**LOC409814 (Beta-glucuronidase) in Apis mellifera**

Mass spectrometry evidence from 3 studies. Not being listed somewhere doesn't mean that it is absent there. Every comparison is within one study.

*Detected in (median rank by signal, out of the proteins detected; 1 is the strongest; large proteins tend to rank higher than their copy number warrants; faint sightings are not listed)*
* venom [rank 120 of 450 (1 study)]
* sperm [rank 1000 of 3400 (1 study)]
* whole body [rank 930 of 1700 (1 study)]